**PRKACA, cAMP-dependent protein kinase catalytic subunit alpha in Felis catus**

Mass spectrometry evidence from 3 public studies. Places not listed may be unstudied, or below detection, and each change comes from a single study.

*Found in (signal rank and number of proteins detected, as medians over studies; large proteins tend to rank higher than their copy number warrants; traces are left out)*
* skeletal muscle: no. 690 of 2100 (1 study)
* renal medulla: no. 800 of 2400 (1 study)
* renal cortex: no. 1100 of 2600 (1 study)
* oocytes: no. 2000 of 3200 (1 study)